**A0A3Q2U2C6 CLPTM1 regulator of GABA type A receptor forward trafficking in Gallus gallus**

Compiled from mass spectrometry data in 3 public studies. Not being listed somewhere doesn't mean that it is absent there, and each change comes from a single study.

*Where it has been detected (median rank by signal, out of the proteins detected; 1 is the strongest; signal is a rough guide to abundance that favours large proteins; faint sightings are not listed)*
• midbrain | rank 1700 of 5800 (1 study)
• chondrogenic micromass culture | rank 3100 of 5900 (1 study)

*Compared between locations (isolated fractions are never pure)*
• migrasomes (collagen) vs cell body — Gallus gallus embryo cells — 4.3× higher (n=3)
• migrasomes (trypsin) vs cell body — Gallus gallus embryo cells — 3.4× higher (n=2)